# Signal recognition particle receptor subunit beta (srprb) in Danio rerio

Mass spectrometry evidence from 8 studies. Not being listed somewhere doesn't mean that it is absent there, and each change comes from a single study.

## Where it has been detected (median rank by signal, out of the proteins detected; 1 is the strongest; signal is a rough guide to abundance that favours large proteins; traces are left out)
  liver: no. 1100 of 5200 (1 study)
  PAC2 cells: no. 1700 of 6400 (1 study)
  gastrointestinal tract: no. 1100 of 1700 (1 study)
  endothelial cells: no. 1200 of 2000 (1 study)
  larva: no. 2600 of 6000 (1 study)
  larval trunk: no. 3000 of 5700 (1 study)
  sperm: no. 3000 of 4700 (1 study)
  ventricle: no. 3200 of 5000 (1 study)
  atrium: no. 3500 of 5300 (1 study)

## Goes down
  day 28 (late stationary phase) vs day 4 (early exponential phase), in zebrafish PAC2 embryonic cell line cultured cells: 1.7× (n=3)
  day 18 (early stationary phase) vs day 7 (mid-exponential phase), in zebrafish PAC2 embryonic cell line cultured cells: 1.6× (n=3)